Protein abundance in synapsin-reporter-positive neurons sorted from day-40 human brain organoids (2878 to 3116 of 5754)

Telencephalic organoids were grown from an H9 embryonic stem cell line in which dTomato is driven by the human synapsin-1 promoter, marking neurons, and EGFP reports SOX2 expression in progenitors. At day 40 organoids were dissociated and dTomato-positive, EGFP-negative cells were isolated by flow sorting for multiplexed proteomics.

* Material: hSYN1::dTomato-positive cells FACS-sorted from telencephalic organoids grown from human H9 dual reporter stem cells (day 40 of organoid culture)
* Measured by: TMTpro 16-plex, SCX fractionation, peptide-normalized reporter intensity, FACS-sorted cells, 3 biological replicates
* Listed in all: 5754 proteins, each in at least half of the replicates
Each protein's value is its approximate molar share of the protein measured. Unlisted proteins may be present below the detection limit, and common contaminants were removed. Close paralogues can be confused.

Gene	Accession	Protein	Abundance (ppm)
MYT1	Q01538	Myelin transcription factor 1	70
TNKS1BP1	Q9C0C2	182 kDa tankyrase-1-binding protein	70
FAF1	Q9UNN5	FAS-associated factor 1	70
FADS1	O60427	Acyl-CoA (8-3)-desaturase	70
FECH	P22830	Ferrochelatase, mitochondrial	70
C1orf50	Q9BV19	Uncharacterized protein C1orf50	70
KDSR	Q06136	3-ketodihydrosphingosine reductase	70
HGH1	Q9BTY7	Protein HGH1 homolog	70
PPP2R5B	Q15173	Serine/threonine-protein phosphatase 2A 56 kDa regulatory subunit beta isoform	70
CAMK2B	Q13554	Calcium/calmodulin-dependent protein kinase type II subunit beta	70
TRIP12	Q14669	E3 ubiquitin-protein ligase TRIP12	70
HOMER3	Q9NSC5	Homer protein homolog 3	69
TLE5	Q08117	TLE family member 5	69
ACAA1	P09110	3-ketoacyl-CoA thiolase, peroxisomal	69
ATG4B	Q9Y4P1	Cysteine protease ATG4B	69
TAF7	Q15545	Transcription initiation factor TFIID subunit 7	69
LARS2	Q15031	Leucine--tRNA ligase, mitochondrial	69
TBC1D17	Q9HA65	TBC1 domain family member 17	69
EXOC8	Q8IYI6	Exocyst complex component 8	69
ARMCX2	Q7L311	Armadillo repeat-containing X-linked protein 2	69
APP	P05067	Amyloid-beta precursor protein	69
NEMF	O60524	Ribosome quality control complex subunit NEMF	69
WAPL	Q7Z5K2	Wings apart-like protein homolog	69
ARFGAP1	Q8N6T3	ADP-ribosylation factor GTPase-activating protein 1	69
CNPY4	Q8N129	Protein canopy homolog 4	69
GALM	Q96C23	Galactose mutarotase	69
ZNF143	P52747	Zinc finger protein 143	69
SUGP1	Q8IWZ8	SURP and G-patch domain-containing protein 1	69
GYG1	P46976	Glycogenin-1	69
GOPC	Q9HD26	Golgi-associated PDZ and coiled-coil motif-containing protein	69
ARMC6	Q6NXE6	Armadillo repeat-containing protein 6	69
PPFIA3	O75145	Liprin-alpha-3	69
POLDIP2	Q9Y2S7	Polymerase delta-interacting protein 2	69
POLR1D	P0DPB6	DNA-directed RNA polymerases I and III subunit RPAC2	68
CASTOR2	A6NHX0	Cytosolic arginine sensor for mTORC1 subunit 2	68
SMUG1	Q53HV7	Single-strand selective monofunctional uracil DNA glycosylase	68
SPAST	Q9UBP0	Spastin	68
STAG1	Q8WVM7	Cohesin subunit SA-1	68
PPM1L	Q5SGD2	Protein phosphatase 1L	68
ZNF609	O15014	Zinc finger protein 609	68
GGPS1	O95749	Geranylgeranyl pyrophosphate synthase	68
TBCE	Q15813	Tubulin-specific chaperone E	68
CLP1	Q92989	Polyribonucleotide 5'-hydroxyl-kinase Clp1	68
PRR36	Q9H6K5	Proline-rich protein 36	68
MRPL37	Q9BZE1	Large ribosomal subunit protein mL37	68
EMC10	Q5UCC4	ER membrane protein complex subunit 10	68
EHMT2	Q96KQ7	Histone-lysine N-methyltransferase EHMT2	68
LDAH	Q9H6V9	Lipid droplet-associated hydrolase	68
RDH13	Q8NBN7	Retinol dehydrogenase 13	68
ADO	Q96SZ5	2-aminoethanethiol dioxygenase	68
ALG9	Q9H6U8	Alpha-1,2-mannosyltransferase ALG9	68
LRWD1	Q9UFC0	Leucine-rich repeat and WD repeat-containing protein 1	68
CEP43	O95684	Centrosomal protein 43	68
VPS4A	Q9UN37	Vacuolar protein sorting-associated protein 4A	68
BOP1	Q14137	Ribosome biogenesis protein BOP1	68
PCCB	P05166	Propionyl-CoA carboxylase beta chain, mitochondrial	68
TTL	Q8NG68	Tubulin--tyrosine ligase	68
PRPF39	Q86UA1	Pre-mRNA-processing factor 39	68
SATB2	Q9UPW6	DNA-binding protein SATB2	68
HPCAL1	P37235	Hippocalcin-like protein 1	68
TSR2	Q969E8	Pre-rRNA-processing protein TSR2 homolog	67
ZCCHC8	Q6NZY4	Zinc finger CCHC domain-containing protein 8	67
SAAL1	Q96ER3	Protein SAAL1	67
SERPINB6	P35237	Serpin B6	67
MAN2B1	O00754	Lysosomal alpha-mannosidase	67
GALE	Q14376	UDP-glucose 4-epimerase	67
PMM2	O15305	Phosphomannomutase 2	67
NUP160	Q12769	Nuclear pore complex protein Nup160	67
CHMP2B	Q9UQN3	Charged multivesicular body protein 2b	67
WDR26	Q9H7D7	WD repeat-containing protein 26	67
LEMD2	Q8NC56	LEM domain-containing protein 2	67
PPP1CC	P36873	Serine/threonine-protein phosphatase PP1-gamma catalytic subunit	67
ECI2	O75521	Enoyl-CoA delta isomerase 2	67
ALKBH4	Q9NXW9	Alpha-ketoglutarate-dependent dioxygenase alkB homolog 4	67
CASC3	O15234	Protein CASC3	67
BCKDHB	P21953	2-oxoisovalerate dehydrogenase subunit beta, mitochondrial	67
C5orf22	Q49AR2	UPF0489 protein C5orf22	67
KIFAP3	Q92845	Kinesin-associated protein 3	67
CIAO1	O76071	Probable cytosolic iron-sulfur protein assembly protein CIAO1	67
ARMC10	Q8N2F6	Armadillo repeat-containing protein 10	67
DNAJC10	Q8IXB1	DnaJ homolog subfamily C member 10	66
BCL7C	Q8WUZ0	B-cell CLL/lymphoma 7 protein family member C	66
KYAT1	Q16773	Kynurenine--oxoglutarate transaminase 1	66
SLK	Q9H2G2	STE20-like serine/threonine-protein kinase	66
MVB12B	Q9H7P6	Multivesicular body subunit 12B	66
TSR1	Q2NL82	Pre-rRNA-processing protein TSR1 homolog	66
EXOC6B	Q9Y2D4	Exocyst complex component 6B	66
PCIF1	Q9H4Z3	mRNA (2'-O-methyladenosine-N(6)-)-methyltransferase	66
BOD1	Q96IK1	Biorientation of chromosomes in cell division protein 1	66
GNAZ	P19086	Guanine nucleotide-binding protein G(z) subunit alpha	66
ARHGAP21	Q5T5U3	Rho GTPase-activating protein 21	66
RABGGTB	P53611	Geranylgeranyl transferase type-2 subunit beta	66
NID1	P14543	Nidogen-1	66
NCAPH	Q15003	Condensin complex subunit 2	66
CDK16	Q00536	Cyclin-dependent kinase 16	66
MTMR9	Q96QG7	Myotubularin-related protein 9	66
EMG1	Q92979	Ribosomal RNA small subunit methyltransferase NEP1	66
GYS1	P13807	Glycogen [starch] synthase, muscle	66
TFIP11	Q9UBB9	Tuftelin-interacting protein 11	66
PDP1	Q9P0J1	[Pyruvate dehydrogenase [acetyl-transferring]]-phosphatase 1, mitochondrial	66
PDCD10	Q9BUL8	Programmed cell death protein 10	66
PPM1E	Q8WY54	Protein phosphatase 1E	66
BRD2	P25440	Bromodomain-containing protein 2	66
AUTS2	Q8WXX7	Autism susceptibility gene 2 protein	66
RBM4	Q9BWF3	RNA-binding protein 4	66
TMEM126A	Q9H061	Transmembrane protein 126A	66
SETD7	Q8WTS6	Histone-lysine N-methyltransferase SETD7	66
DUT	P33316	Deoxyuridine 5'-triphosphate nucleotidohydrolase, mitochondrial	66
DDX50	Q9BQ39	ATP-dependent RNA helicase DDX50	66
EIF2B2	P49770	Translation initiation factor eIF2B subunit beta	65
HECA	Q9UBI9	Headcase protein homolog	65
DHRS1	Q96LJ7	Dehydrogenase/reductase SDR family member 1	65
TAF4	O00268	Transcription initiation factor TFIID subunit 4	65
GMPPA	Q96IJ6	Mannose-1-phosphate guanylyltransferase regulatory subunit alpha	65
NAGA	P17050	Alpha-N-acetylgalactosaminidase	65
PHF20L1	A8MW92	PHD finger protein 20-like protein 1	65
CWF19L1	Q69YN2	CWF19-like protein 1	65
VPS16	Q9H269	Vacuolar protein sorting-associated protein 16 homolog	65
HABP4	Q5JVS0	Intracellular hyaluronan-binding protein 4	65
SLC35B2	Q8TB61	Adenosine 3'-phospho 5'-phosphosulfate transporter 1	65
PDXDC1	Q6P996	Pyridoxal-dependent decarboxylase domain-containing protein 1	65
PSMG1	O95456	Proteasome assembly chaperone 1	65
ZBTB8OS	Q8IWT0	Protein archease	65
SNX5	Q9Y5X3	Sorting nexin-5	65
RANBP9	Q96S59	Ran-binding protein 9	65
COMMD10	Q9Y6G5	COMM domain-containing protein 10	65
PPP6R3	Q5H9R7	Serine/threonine-protein phosphatase 6 regulatory subunit 3	65
MTX3	Q5HYI7	Metaxin-3	65
MRPL24	Q96A35	Large ribosomal subunit protein uL24m	65
ZNF384	Q8TF68	Zinc finger protein 384	65
STK39	Q9UEW8	STE20/SPS1-related proline-alanine-rich protein kinase	65
UBR4	Q5T4S7	E3 ubiquitin-protein ligase UBR4	65
RFC2	P35250	Replication factor C subunit 2	65
SLC30A9	Q6PML9	Proton-coupled zinc antiporter SLC30A9, mitochondrial	65
WASHC3	Q9Y3C0	WASH complex subunit 3	65
POP4	O95707	Ribonuclease P protein subunit p29	65
CWC22	Q9HCG8	Pre-mRNA-splicing factor CWC22 homolog	65
OSBPL2	Q9H1P3	Oxysterol-binding protein-related protein 2	65
SPTLC1	O15269	Serine palmitoyltransferase 1	65
PHF3	Q92576	PHD finger protein 3	64
PEX11B	O96011	Peroxisomal membrane protein 11B	64
LIMA1	Q9UHB6	LIM domain and actin-binding protein 1	64
PPHLN1	Q8NEY8	Periphilin-1	64
COG4	Q9H9E3	Conserved oligomeric Golgi complex subunit 4	64
SLC25A20	O43772	Mitochondrial carnitine/acylcarnitine carrier protein	64
ZBTB18	Q99592	Zinc finger and BTB domain-containing protein 18	64
ECHDC1	Q9NTX5	Ethylmalonyl-CoA decarboxylase	64
METTL26	Q96S19	Methyltransferase-like 26	64
PPOX	P50336	Protoporphyrinogen oxidase	64
AGFG1	P52594	Arf-GAP domain and FG repeat-containing protein 1	64
DNM1	Q05193	Dynamin-1	64
NSA2	O95478	Ribosome biogenesis protein NSA2 homolog	64
USP15	Q9Y4E8	Ubiquitin carboxyl-terminal hydrolase 15	64
S100A13	Q99584	Protein S100-A13	64
SYNJ2BP	P57105	Synaptojanin-2-binding protein	64
WDR43	Q15061	WD repeat-containing protein 43	64
UTP3	Q9NQZ2	Something about silencing protein 10	64
MED27	Q6P2C8	Mediator of RNA polymerase II transcription subunit 27	64
SSBP2	P81877	Single-stranded DNA-binding protein 2	64
AP3M1	Q9Y2T2	AP-3 complex subunit mu-1	64
SQLE	Q14534	Squalene monooxygenase	63
LACTB2	Q53H82	Endoribonuclease LACTB2	63
TMEM209	Q96SK2	Transmembrane protein 209	63
SMYD3	Q9H7B4	Histone-lysine N-methyltransferase SMYD3	63
MED31	Q9Y3C7	Mediator of RNA polymerase II transcription subunit 31	63
TMEM245	Q9H330	Transmembrane protein 245	63
KAT7	O95251	Histone acetyltransferase KAT7	63
CAMSAP2	Q08AD1	Calmodulin-regulated spectrin-associated protein 2	63
DDX41	Q9UJV9	Probable ATP-dependent RNA helicase DDX41	63
H1-6	P22492	Histone H1t	63
CCDC25	Q86WR0	Coiled-coil domain-containing protein 25	63
MRPL4	Q9BYD3	Large ribosomal subunit protein uL4m	63
WASL	O00401	Actin nucleation-promoting factor WASL	63
PRKCA	P17252	Protein kinase C alpha type	63
DUSP12	Q9UNI6	Dual specificity protein phosphatase 12	63
RRS1	Q15050	Ribosome biogenesis regulatory protein homolog	63
GATC	O43716	Glutamyl-tRNA(Gln) amidotransferase subunit C, mitochondrial	62
SLC66A2	Q8N2U9	Solute carrier family 66 member 2	62
TMEM214	Q6NUQ4	Transmembrane protein 214	62
CDC40	O60508	Pre-mRNA-processing factor 17	62
LAMA1	P25391	Laminin subunit alpha-1	62
TAB1	Q15750	TGF-beta-activated kinase 1 and MAP3K7-binding protein 1	62
NIBAN2	Q96TA1	Protein Niban 2	62
ATG5	Q9H1Y0	Autophagy protein 5	62
UBXN6	Q9BZV1	UBX domain-containing protein 6	62
CPNE2	Q96FN4	Copine-2	62
ZMYND11	Q15326	Zinc finger MYND domain-containing protein 11	62
SEL1L	Q9UBV2	Protein sel-1 homolog 1	62
HSF1	Q00613	Heat shock factor protein 1	62
DMTN	Q08495	Dematin	62
SEC24A	O95486	Protein transport protein Sec24A	62
RPAP3	Q9H6T3	RNA polymerase II-associated protein 3	62
SMPD4	Q9NXE4	Sphingomyelin phosphodiesterase 4	62
LEO1	Q8WVC0	RNA polymerase-associated protein LEO1	62
PDLIM5	Q96HC4	PDZ and LIM domain protein 5	62
ABCF3	Q9NUQ8	ATP-binding cassette sub-family F member 3	62
PON2	Q15165	Serum paraoxonase/arylesterase 2	62
RSBN1L	Q6PCB5	Lysine-specific demethylase RSBN1L	61
GAPVD1	Q14C86	GTPase-activating protein and VPS9 domain-containing protein 1	61
USP3	Q9Y6I4	Ubiquitin carboxyl-terminal hydrolase 3	61
REM2	Q8IYK8	GTP-binding protein REM 2	61
CCDC86	Q9H6F5	Coiled-coil domain-containing protein 86	61
MICU1	Q9BPX6	Calcium uptake protein 1, mitochondrial	61
DMAC2L	Q99766	ATP synthase subunit s, mitochondrial	61
ZNF830	Q96NB3	Zinc finger protein 830	61
SMG9	Q9H0W8	Nonsense-mediated mRNA decay factor SMG9	61
PNPO	Q9NVS9	Pyridoxine-5'-phosphate oxidase	61
MED8	Q96G25	Mediator of RNA polymerase II transcription subunit 8	61
IMP3	Q9NV31	U3 small nucleolar ribonucleoprotein protein IMP3	61
PARP2	Q9UGN5	Poly [ADP-ribose] polymerase 2	61
POP1	Q99575	Ribonucleases P/MRP protein subunit POP1	61
MRPL38	Q96DV4	Large ribosomal subunit protein mL38	61
STAT1	P42224	Signal transducer and activator of transcription 1-alpha/beta	61
LPGAT1	Q92604	Acyl-CoA:lysophosphatidylglycerol acyltransferase 1	61
RASA1	P20936	Ras GTPase-activating protein 1	61
KIF3B	O15066	Kinesin-like protein KIF3B	61
VPS51	Q9UID3	Vacuolar protein sorting-associated protein 51 homolog	61
ORC5	O43913	Origin recognition complex subunit 5	61
REXO2	Q9Y3B8	Oligoribonuclease, mitochondrial	61
COA4	Q9NYJ1	Cytochrome c oxidase assembly factor 4 homolog, mitochondrial	61
RWDD1	Q9H446	RWD domain-containing protein 1	61
STRIP1	Q5VSL9	Striatin-interacting protein 1	61
VPS52	Q8N1B4	Vacuolar protein sorting-associated protein 52 homolog	61
MRPS18A	Q9NVS2	Large ribosomal subunit protein mL66	61
CRTC1	Q6UUV9	CREB-regulated transcription coactivator 1	61
BABAM2	Q9NXR7	BRISC and BRCA1-A complex member 2	61
ZNF598	Q86UK7	E3 ubiquitin-protein ligase ZNF598	61
TIMM21	Q9BVV7	Mitochondrial import inner membrane translocase subunit Tim21	60
SDF2L1	Q9HCN8	Stromal cell-derived factor 2-like protein 1	60
DHPS	P49366	Deoxyhypusine synthase	60
NME7	Q9Y5B8	Nucleoside diphosphate kinase homolog 7	60
OTUD6B	Q8N6M0	Deubiquitinase OTUD6B	60
ARHGEF12	Q9NZN5	Rho guanine nucleotide exchange factor 12	60
GCLM	P48507	Glutamate--cysteine ligase regulatory subunit	60
PC	P11498	Pyruvate carboxylase, mitochondrial	60
ZFAND5	O76080	AN1-type zinc finger protein 5	60
DRG2	P55039	Developmentally-regulated GTP-binding protein 2	60
DENND10	Q8TCE6	DENN domain-containing protein 10	60
NENF	Q9UMX5	Neudesin	60